**tppp2 (Tubulin polymerization-promoting protein family member 2), Danio rerio**

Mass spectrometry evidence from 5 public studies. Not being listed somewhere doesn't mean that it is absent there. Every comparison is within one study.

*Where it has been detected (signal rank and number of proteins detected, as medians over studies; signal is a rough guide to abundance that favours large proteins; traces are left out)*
  tectum and habenula | #160 of 720 (1 study)
  medulla oblongata | #170 of 580 (1 study)
  eye | #800 of 2700 (1 study)
  telencephalon | #450 of 700 (1 study)
  larva | #1700 of 6000 (1 study)
  larval trunk | #2200 of 5700 (1 study)
  embryo | #5000 of 7700 (1 study)